## NAPRT2 (Nicotinate phosphoribosyltransferase 2), Arabidopsis thaliana [Q84WV8]

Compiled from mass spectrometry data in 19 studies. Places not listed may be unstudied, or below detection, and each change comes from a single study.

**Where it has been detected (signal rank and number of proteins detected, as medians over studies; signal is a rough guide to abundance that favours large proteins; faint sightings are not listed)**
  root: #890 of 7600 (3 studies, 580 to 3600)
  rosette: #1500 of 4000 (2 studies)
  shoot: #2500 of 6000 (3 studies, 490 to 3000)
  leaf epidermis: #2000 of 3700 (1 study)
  mature pollen: #2000 of 3700 (1 study)
  seedling: #2600 of 5700 (6 studies, 2100 to 4000)
  leaf epidermis (Arabidopsis thaliana with Fusarium graminearum): #2300 of 3600 (1 study)
  whole plant: #3200 of 5600 (4 studies, 2400 to 4400)

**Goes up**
  leaves of 28-day-old Arabidopsis thaliana plants | pNHP1 line vs wild type | 1.5-fold (n=3)
  leaves of 28-day-old Arabidopsis thaliana plants | pNHP2 line vs wild type | 1.8-fold (n=3)
  Arabidopsis thaliana Col-0 plants | nitrogen starvation vs control with nitrogen | 1.8-fold (n=4)
  Arabidopsis thaliana plants | nitrogen starvation vs control with nitrogen, in atg5 knockout | 1.7-fold (n=4)
  Arabidopsis thaliana plants | nitrogen starvation vs control with nitrogen, in atg7 knockout | 3.4-fold (n=4)
  Arabidopsis thaliana plants | nitrogen starvation vs control with nitrogen, in atg8 nine-gene mutant | 3.1-fold (n=4)

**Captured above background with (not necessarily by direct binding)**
  pull-downs with beads from nucleoplasmic protein extract of Arabidopsis thaliana | AtGRP7 RNA-bait pull-down vs empty beads | 2.9-fold (n=4)